**NHLRC3 – NHL repeat containing 3 in Bos taurus**

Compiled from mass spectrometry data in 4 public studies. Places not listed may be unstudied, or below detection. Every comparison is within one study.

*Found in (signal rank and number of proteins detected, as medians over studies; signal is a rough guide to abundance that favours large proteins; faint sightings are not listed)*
* myoblasts  no. 2100 of 4800 (1 study)
* testis  no. 2900 of 4400 (1 study)
* kidney  no. 3100 of 5200 (1 study)

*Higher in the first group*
* corpus luteum of German Fleckvieh dairy cows | estrous cycle day 8-12 vs day 5-7 | 3x (n=8)
* primary bovine myoblast lines derived from skeletal muscle and expanded in culture | conventional differentiation medium vs undifferentiated myoblasts in myoblast medium | 1.8x (n=2)